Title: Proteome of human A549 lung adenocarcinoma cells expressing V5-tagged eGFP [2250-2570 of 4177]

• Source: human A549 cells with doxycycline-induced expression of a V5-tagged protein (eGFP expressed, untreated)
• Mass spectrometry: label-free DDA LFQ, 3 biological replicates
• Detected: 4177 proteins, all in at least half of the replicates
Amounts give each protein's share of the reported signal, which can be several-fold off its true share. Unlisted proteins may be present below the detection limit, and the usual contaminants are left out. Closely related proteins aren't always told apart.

Rank,Gene,Description,Share (ppm)
2250,DAP,Death-associated protein 1,60
2251,TYMS,Thymidylate synthase,60
2252,EIF4A2,Eukaryotic initiation factor 4A-II,60
2253,C8orf33,UPF0488 protein C8orf33,60
2254,LPGAT1,Acyl-CoA:lysophosphatidylglycerol acyltransferase 1,60
2255,PLOD3,Multifunctional procollagen lysine hydroxylase and glycosyltransferase LH3,60
2256,MRPS18A,Large ribosomal subunit protein mL66,60
2257,COX11,"Cytochrome c oxidase assembly protein COX11, mitochondrial",60
2258,MRPL10,Large ribosomal subunit protein uL10m,60
2259,GALNT4,Polypeptide N-acetylgalactosaminyltransferase 4,60
2260,STUB1,E3 ubiquitin-protein ligase CHIP,59
2261,SH3BGRL3,SH3 domain-binding glutamic acid-rich-like protein 3,59
2262,LENG8,Leukocyte receptor cluster member 8,59
2263,WDR55,WD repeat-containing protein 55,59
2264,MAFK,Transcription factor MafK,59
2265,WDR74,WD repeat-containing protein 74,59
2266,BCAS2,Pre-mRNA-splicing factor SPF27,59
2267,ANO6,Anoctamin-6,59
2268,RING1,E3 ubiquitin-protein ligase RING1,59
2269,PCCB,"Propionyl-CoA carboxylase beta chain, mitochondrial",59
2270,DNAJC3,DnaJ homolog subfamily C member 3,59
2271,SLC39A10,Zinc transporter ZIP10,59
2272,CD2AP,CD2-associated protein,59
2273,PHKA1,"Phosphorylase b kinase regulatory subunit alpha, skeletal muscle isoform",59
2274,L2HGDH,"L-2-hydroxyglutarate dehydrogenase, mitochondrial",59
2275,VPS52,Vacuolar protein sorting-associated protein 52 homolog,59
2276,CSTF3,Cleavage stimulation factor subunit 3,59
2277,VPS4A,Vacuolar protein sorting-associated protein 4A,59
2278,NIT1,Deaminated glutathione amidase,59
2279,SMNDC1,Survival of motor neuron-related-splicing factor 30,59
2280,JMJD6,Bifunctional arginine demethylase and lysyl-hydroxylase JMJD6,59
2281,UBQLN2,Ubiquilin-2,58
2282,PPP1R12A,Protein phosphatase 1 regulatory subunit 12A,58
2283,DNAJC7,DnaJ homolog subfamily C member 7,58
2284,MICU1,"Calcium uptake protein 1, mitochondrial",58
2285,LMAN2L,VIP36-like protein,58
2286,TES,Testin,58
2287,CNOT1,CCR4-NOT transcription complex subunit 1,58
2288,CDC42BPB,Serine/threonine-protein kinase MRCK beta,58
2289,RACGAP1,Rac GTPase-activating protein 1,58
2290,LYPLA2,Acyl-protein thioesterase 2,58
2291,POF1B,Protein POF1B,58
2292,CAB39,Calcium-binding protein 39,58
2293,CPSF1,Cleavage and polyadenylation specificity factor subunit 1,58
2294,TXNRD2,"Thioredoxin reductase 2, mitochondrial",58
2295,ATE1,Arginyl-tRNA--protein transferase 1,58
2296,CMC1,COX assembly mitochondrial protein homolog,58
2297,RPRD2,Regulation of nuclear pre-mRNA domain-containing protein 2,58
2298,SLC33A1,Acetyl-coenzyme A transporter 1,58
2299,STRN4,Striatin-4,58
2300,NT5C3A,Cytosolic 5'-nucleotidase 3A,58
2301,NCOR1,Nuclear receptor corepressor 1,58
2302,TCEAL4,Transcription elongation factor A protein-like 4,57
2303,MRPL24,Large ribosomal subunit protein uL24m,57
2304,UBA6,Ubiquitin-like modifier-activating enzyme 6,57
2305,AKAP1,"A-kinase anchor protein 1, mitochondrial",57
2306,TMEM126A,Transmembrane protein 126A,57
2307,POLR2C,DNA-directed RNA polymerase II subunit RPB3,57
2308,MCMBP,Mini-chromosome maintenance complex-binding protein,57
2309,SWAP70,Switch-associated protein 70,57
2310,MT-ATP6,ATP synthase F(0) complex subunit a,57
2311,GTF3C1,General transcription factor 3C polypeptide 1,57
2312,ATOX1,Copper transport protein ATOX1,57
2313,EPS8L2,Epidermal growth factor receptor kinase substrate 8-like protein 2,57
2314,STAMBP,STAM-binding protein,57
2315,THUMPD1,THUMP domain-containing protein 1,57
2316,MALSU1,Mitochondrial assembly of ribosomal large subunit protein 1,57
2317,TRIM47,E3 ubiquitin-protein ligase TRIM47,57
2318,TP53I3,Quinone oxidoreductase PIG3,57
2319,BUD23,18S rRNA (guanine-N(7))-methyltransferase,57
2320,PFDN5,Prefoldin subunit 5,57
2321,PMPCB,Mitochondrial-processing peptidase subunit beta,57
2322,THOC1,THO complex subunit 1,57
2323,PPP3CA,Protein phosphatase 3 catalytic subunit alpha,57
2324,RAPH1,Ras-associated and pleckstrin homology domains-containing protein 1,56
2325,ESF1,ESF1 homolog,56
2326,EDC4,Enhancer of mRNA-decapping protein 4,56
2327,ASAH1,Acid ceramidase,56
2328,EPS8,Epidermal growth factor receptor kinase substrate 8,56
2329,XRCC1,DNA repair protein XRCC1,56
2330,PLAA,Phospholipase A-2-activating protein,56
2331,PYCR2,Pyrroline-5-carboxylate reductase 2,56
2332,COPS2,COP9 signalosome complex subunit 2,56
2333,DNTTIP2,Deoxynucleotidyltransferase terminal-interacting protein 2,56
2334,YKT6,Synaptobrevin homolog YKT6,56
2335,MRPS5,Small ribosomal subunit protein uS5m,56
2336,ANAPC7,Anaphase-promoting complex subunit 7,56
2337,RPE,Ribulose-phosphate 3-epimerase,56
2338,EIF2D,Eukaryotic translation initiation factor 2D,56
2339,ROMO1,Reactive oxygen species modulator 1,56
2340,MYEF2,Myelin expression factor 2,56
2341,ISCU,Iron-sulfur cluster assembly enzyme ISCU,56
2342,TIMELESS,Protein timeless homolog,56
2343,NUDT9,"ADP-ribose pyrophosphatase, mitochondrial",56
2344,EIF4E2,Eukaryotic translation initiation factor 4E type 2,56
2345,DIDO1,Death-inducer obliterator 1,56
2346,PIGT,GPI-anchor transamidase component PIGT,56
2347,YME1L1,ATP-dependent zinc metalloprotease YME1L1,56
2348,FXR2,RNA-binding protein FXR2,56
2349,GABARAPL1,Gamma-aminobutyric acid receptor-associated protein-like 1,55
2350,POLDIP3,Polymerase delta-interacting protein 3,55
2351,NSA2,Ribosome biogenesis protein NSA2 homolog,55
2352,ELOA,Elongin-A,55
2353,ABCC3,ATP-binding cassette sub-family C member 3,55
2354,FAM8A1,Protein FAM8A1,55
2355,ATG4B,Cysteine protease ATG4B,55
2356,GALK1,Galactokinase,55
2357,ARFIP2,Arfaptin-2,55
2358,ASL,Argininosuccinate lyase,55
2359,COQ8B,"Atypical kinase COQ8B, mitochondrial",55
2360,ERAL1,"GTPase Era, mitochondrial",55
2361,DNAJB6,DnaJ homolog subfamily B member 6,55
2362,CCDC137,Coiled-coil domain-containing protein 137,55
2363,SLC39A9,Zinc transporter ZIP9,55
2364,SYNPO,Synaptopodin,55
2365,PPIH,Peptidyl-prolyl cis-trans isomerase H,55
2366,CTSZ,Cathepsin Z,55
2367,ZFP91,E3 ubiquitin-protein ligase ZFP91,55
2368,RANBP3,Ran-binding protein 3,55
2369,SEPTIN10,Septin-10,55
2370,WDR75,WD repeat-containing protein 75,55
2371,INIP,SOSS complex subunit C,55
2372,COLGALT1,Procollagen galactosyltransferase 1,55
2373,SDF2,Stromal cell-derived factor 2,55
2374,LIPA,Lysosomal acid lipase/cholesteryl ester hydrolase,55
2375,CD59,CD59 glycoprotein,55
2376,USP10,Ubiquitin carboxyl-terminal hydrolase 10,55
2377,TEX264,Testis-expressed protein 264,54
2378,PDCL3,Phosducin-like protein 3,54
2379,DHTKD1,2-oxoadipate dehydrogenase complex component E1,54
2380,SCO2,"Protein SCO2 homolog, mitochondrial",54
2381,STAG2,Cohesin subunit SA-2,54
2382,WDR82,WD repeat-containing protein 82,54
2383,TRNT1,"CCA tRNA nucleotidyltransferase 1, mitochondrial",54
2384,ABCC2,ATP-binding cassette sub-family C member 2,54
2385,BAX,Apoptosis regulator BAX,54
2386,P4HA2,Prolyl 4-hydroxylase subunit alpha-2,54
2387,GTF2F1,General transcription factor IIF subunit 1,54
2388,MRPL22,Large ribosomal subunit protein uL22m,54
2389,HSPA4L,Heat shock 70 kDa protein 4L,54
2390,SPAG1,Sperm-associated antigen 1,54
2391,DHRS3,Short-chain dehydrogenase/reductase 3,54
2392,FAM98B,Protein FAM98B,54
2393,RAB3GAP1,Rab3 GTPase-activating protein catalytic subunit,54
2394,SNX2,Sorting nexin-2,54
2395,ACSF3,"Malonate--CoA ligase ACSF3, mitochondrial",54
2396,ARL3,ADP-ribosylation factor-like protein 3,54
2397,CDH17,Cadherin-17,54
2398,VAMP3,Vesicle-associated membrane protein 3,54
2399,CCNK,Cyclin-K,54
2400,MYADM,Myeloid-associated differentiation marker,54
2401,PTPA,Serine/threonine-protein phosphatase 2A activator,54
2402,PFKL,"ATP-dependent 6-phosphofructokinase, liver type",53
2403,GPC1,Glypican-1,53
2404,SMAD2,Mothers against decapentaplegic homolog 2,53
2405,LIG3,DNA ligase 3,53
2406,UBXN1,UBX domain-containing protein 1,53
2407,IMP3,U3 small nucleolar ribonucleoprotein protein IMP3,53
2408,USP8,Ubiquitin carboxyl-terminal hydrolase 8,53
2409,WASHC4,WASH complex subunit 4,53
2410,STRBP,Spermatid perinuclear RNA-binding protein,53
2411,PEX11B,Peroxisomal membrane protein 11B,53
2412,GINS4,DNA replication complex GINS protein SLD5,53
2413,SPECC1,Cytospin-B,53
2414,GNAI3,Guanine nucleotide-binding protein G(i) subunit alpha-3,53
2415,EMG1,Ribosomal RNA small subunit methyltransferase NEP1,53
2416,CLCC1,Chloride channel CLIC-like protein 1,53
2417,SIN3A,Paired amphipathic helix protein Sin3a,53
2418,NXF1,Nuclear RNA export factor 1,53
2419,TIMMDC1,"Complex I assembly factor TIMMDC1, mitochondrial",53
2420,SREK1,Splicing regulatory glutamine/lysine-rich protein 1,53
2421,LSM1,U6 snRNA-associated Sm-like protein LSm1,53
2422,KNOP1,Lysine-rich nucleolar protein 1,53
2423,PLPBP,Pyridoxal phosphate homeostasis protein,53
2424,NUMB,Protein numb homolog,53
2425,NPC1,NPC intracellular cholesterol transporter 1,53
2426,POLR2A,DNA-directed RNA polymerase II subunit RPB1,53
2427,CAP2,Adenylyl cyclase-associated protein 2,53
2428,PARVA,Alpha-parvin,53
2429,PFDN2,Prefoldin subunit 2,53
2430,GYG1,Glycogenin-1,52
2431,RETSAT,"All-trans-retinol 13,14-reductase",52
2432,COQ7,"NADPH-dependent 3-demethoxyubiquinone 3-hydroxylase, mitochondrial",52
2433,WDR36,WD repeat-containing protein 36,52
2434,PPAN,Suppressor of SWI4 1 homolog,52
2435,SLC4A1AP,Kanadaptin,52
2436,DHX29,ATP-dependent RNA helicase DHX29,52
2437,COX15,Heme A synthase COX15,52
2438,TRMT1L,tRNA (guanine(27)-N(2))-dimethyltransferase,52
2439,DPY19L1,Protein C-mannosyl-transferase DPY19L1,52
2440,PRCP,Lysosomal Pro-X carboxypeptidase,52
2441,ZNF512,Zinc finger protein 512,52
2442,NOL11,Nucleolar protein 11,52
2443,EIF2B2,Translation initiation factor eIF2B subunit beta,52
2444,GPD1L,Glycerol-3-phosphate dehydrogenase 1-like protein,52
2445,GNPNAT1,Glucosamine 6-phosphate N-acetyltransferase,52
2446,TP53BP1,TP53-binding protein 1,52
2447,TMEM165,Putative divalent cation/proton antiporter TMEM165,52
2448,VPS28,Vacuolar protein sorting-associated protein 28 homolog,52
2449,G6PC3,Glucose-6-phosphatase 3,51
2450,IMPDH1,Inosine-5'-monophosphate dehydrogenase 1,51
2451,TMX3,Protein disulfide-isomerase TMX3,51
2452,BUD31,Protein BUD31 homolog,51
2453,DDX50,ATP-dependent RNA helicase DDX50,51
2454,RBFOX2/RBFOX1,RNA binding protein fox-1 homolog 2,51
2455,MARK2,Serine/threonine-protein kinase MARK2,51
2456,ELMO1,Engulfment and cell motility protein 1,51
2457,HECTD1,E3 ubiquitin-protein ligase HECTD1,51
2458,GNPDA1,Glucosamine-6-phosphate deaminase 1,51
2459,SLC2A1,"Solute carrier family 2, facilitated glucose transporter member 1",51
2460,TMED1,Transmembrane emp24 domain-containing protein 1,51
2461,CTCF,Transcriptional repressor CTCF,51
2462,SNX27,Sorting nexin-27,51
2463,DFFA,DNA fragmentation factor subunit alpha,51
2464,CHMP2A,Charged multivesicular body protein 2a,51
2465,DDX10,Probable ATP-dependent RNA helicase DDX10,51
2466,LARS2,"Leucine--tRNA ligase, mitochondrial",51
2467,CPT2,"Carnitine O-palmitoyltransferase 2, mitochondrial",51
2468,BPNT2,"Golgi-resident adenosine 3',5'-bisphosphate 3'-phosphatase",51
2469,ACTR1B,Beta-centractin,51
2470,TFB2M,"Dimethyladenosine transferase 2, mitochondrial",51
2471,SDSL,Serine dehydratase-like,51
2472,SLC35E1,Solute carrier family 35 member E1,51
2473,GOLIM4,Golgi integral membrane protein 4,51
2474,COQ6,"Ubiquinone biosynthesis monooxygenase COQ6, mitochondrial",51
2475,NOSIP,Nitric oxide synthase-interacting protein,51
2476,MRPL58,Large ribosomal subunit protein mL62,51
2477,PEG10,Retrotransposon-derived protein PEG10,50
2478,UQCC6,Ubiquinol-cytochrome c reductase complex assembly factor 6,50
2479,SPINT2,Kunitz-type protease inhibitor 2,50
2480,NEDD4,E3 ubiquitin-protein ligase NEDD4,50
2481,ZNF281,Zinc finger protein 281,50
2482,DPP7,Dipeptidyl peptidase 2,50
2483,IRF2BP1,Interferon regulatory factor 2-binding protein 1,50
2484,HSPA14,Heat shock 70 kDa protein 14,50
2485,UNC13D,Protein unc-13 homolog D,50
2486,B3GAT3,Galactosylgalactosylxylosylprotein 3-beta-glucuronosyltransferase 3,50
2487,MYO15B,Unconventional myosin-XVB,50
2488,PPP1R9A,Neurabin-1,50
2489,DIMT1,Dimethyladenosine transferase,50
2490,DNAJC2,DnaJ homolog subfamily C member 2,50
2491,LYRM7,Complex III assembly factor LYRM7,50
2492,TM9SF4,Transmembrane 9 superfamily member 4,50
2493,SARS1,"Serine--tRNA ligase, cytoplasmic",50
2494,EIF4EBP1,Eukaryotic translation initiation factor 4E-binding protein 1,50
2495,TOLLIP,Toll-interacting protein,50
2496,GALM,Galactose mutarotase,50
2497,PSME3IP1,PSME3-interacting protein,50
2498,CLIP1,CAP-Gly domain-containing linker protein 1,49
2499,RPAP3,RNA polymerase II-associated protein 3,49
2500,EXOSC5,Exosome complex component RRP46,49
2501,OXSR1,Serine/threonine-protein kinase OSR1,49
2502,RIDA,2-iminobutanoate/2-iminopropanoate deaminase,49
2503,SORD,Sorbitol dehydrogenase,49
2504,MAP2K1,Dual specificity mitogen-activated protein kinase kinase 1,49
2505,CREG1,Protein CREG1,49
2506,GOLGA3,Golgin subfamily A member 3,49
2507,TPD52L1,Tumor protein D53,49
2508,ARIH1,E3 ubiquitin-protein ligase ARIH1,49
2509,DBT,"Lipoamide acyltransferase component of branched-chain alpha-keto acid dehydrogenase complex, mitochondrial",49
2510,RHOG,Rho-related GTP-binding protein RhoG,49
2511,PROCR,Endothelial protein C receptor,49
2512,CUL3,Cullin-3,49
2513,CUX1,Homeobox protein cut-like 1,49
2514,F11R,Junctional adhesion molecule A,49
2515,SH2D4A,SH2 domain-containing protein 4A,49
2516,NCOR2,Nuclear receptor corepressor 2,49
2517,MRPL20,Large ribosomal subunit protein bL20m,49
2518,ODR4,Protein odr-4 homolog,49
2519,STX17,Syntaxin-17,49
2520,FAM114A1,Protein NOXP20,48
2521,COQ5,"2-methoxy-6-polyprenyl-1,4-benzoquinol methylase, mitochondrial",48
2522,CHMP2B,Charged multivesicular body protein 2b,48
2523,VPS25,Vacuolar protein-sorting-associated protein 25,48
2524,MAN1B1,"Endoplasmic reticulum mannosyl-oligosaccharide 1,2-alpha-mannosidase",48
2525,AP1B1,AP-1 complex subunit beta-1,48
2526,PPP1R8,Nuclear inhibitor of protein phosphatase 1,48
2527,MAP1LC3B/MAP1LC3B2,Microtubule-associated protein 1 light chain 3 beta,48
2528,SMYD5,Protein-lysine N-trimethyltransferase SMYD5,48
2529,KDM1A,Lysine-specific histone demethylase 1A,48
2530,GNG10,Guanine nucleotide-binding protein G(I)/G(S)/G(O) subunit gamma-10,48
2531,GEMIN6,Gem-associated protein 6,48
2532,SURF6,Surfeit locus protein 6,48
2533,SBNO1,Protein strawberry notch homolog 1,48
2534,ADAM17,Disintegrin and metalloproteinase domain-containing protein 17,48
2535,ZNF787,Zinc finger protein 787,48
2536,PHIP,PH-interacting protein,48
2537,CKS2,Cyclin-dependent kinases regulatory subunit 2,48
2538,MFAP1,Microfibrillar-associated protein 1,48
2539,NAGK,N-acetyl-D-glucosamine kinase,48
2540,PCCA,"Propionyl-CoA carboxylase alpha chain, mitochondrial",48
2541,ABT1,Activator of basal transcription 1,48
2542,EMC8,ER membrane protein complex subunit 8,48
2543,STK24,Serine/threonine-protein kinase 24,48
2544,DAD1,Dolichyl-diphosphooligosaccharide--protein glycosyltransferase subunit DAD1,48
2545,SPTY2D1,Protein SPT2 homolog,48
2546,TMTC3,Protein O-mannosyl-transferase TMTC3,48
2547,UBE2O,(E3-independent) E2 ubiquitin-conjugating enzyme,48
2548,METTL1,tRNA (guanine-N(7)-)-methyltransferase,48
2549,NDUFAF7,"Protein arginine methyltransferase NDUFAF7, mitochondrial",48
2550,TBC1D5,TBC1 domain family member 5,48
2551,ARID1A,AT-rich interactive domain-containing protein 1A,48
2552,RNF2,E3 ubiquitin-protein ligase RING2,48
2553,GOLPH3,Golgi phosphoprotein 3,48
2554,LRBA,Lipopolysaccharide-responsive and beige-like anchor protein,48
2555,ABLIM1,Actin-binding LIM protein 1,48
2556,NUP188,Nucleoporin NUP188,48
2557,PLOD1,"Procollagen-lysine,2-oxoglutarate 5-dioxygenase 1",47
2558,CARS2,"Probable cysteine--tRNA ligase, mitochondrial",47
2559,RAD18,E3 ubiquitin-protein ligase RAD18,47
2560,PDE8A,"High affinity cAMP-specific and IBMX-insensitive 3',5'-cyclic phosphodiesterase 8A",47
2561,AQR,RNA helicase aquarius,47
2562,RAI14,Ankycorbin,47
2563,PCM1,Pericentriolar material 1 protein,47
2564,RDH13,Retinol dehydrogenase 13,47
2565,NAE1,NEDD8-activating enzyme E1 regulatory subunit,47
2566,DIS3,Exosome complex exonuclease RRP44,47
2567,CCDC97,Coiled-coil domain-containing protein 97,47
2568,SEH1L,Nucleoporin SEH1,47
2569,NDUFC1,"NADH dehydrogenase [ubiquinone] 1 subunit C1, mitochondrial",47
2570,PINX1,PIN2/TERF1-interacting telomerase inhibitor 1,47